# Gallus gallus OSBPL2 – Oxysterol-binding protein

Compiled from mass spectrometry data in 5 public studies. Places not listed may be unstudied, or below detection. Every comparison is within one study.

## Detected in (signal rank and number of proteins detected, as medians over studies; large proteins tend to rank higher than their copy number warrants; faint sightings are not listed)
brain  no. 2300 of 6300 (1 study)
bursa of Fabricius (Gallus gallus with Reticuloendotheliosis virus)  no. 3600 of 5600 (1 study)
DT40 cells  no. 4100 of 6100 (1 study)

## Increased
chondrogenic micromass cultures from chicken embryonic limb bud chondroprogenitor cells; day 15 vs day 1 of chondrogenic culture: 1.8-fold (n=3)
chondrogenic micromass cultures from chicken embryonic limb bud chondroprogenitor cells; day 6 vs day 1 of chondrogenic culture: 2.2-fold (n=3)

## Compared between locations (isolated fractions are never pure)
Gallus gallus embryo cells; migrasomes (collagen) vs cell body: 1.7-fold lower (n=3)
Gallus gallus embryo cells; migrasomes (trypsin) vs cell body: 2.1-fold lower (n=2)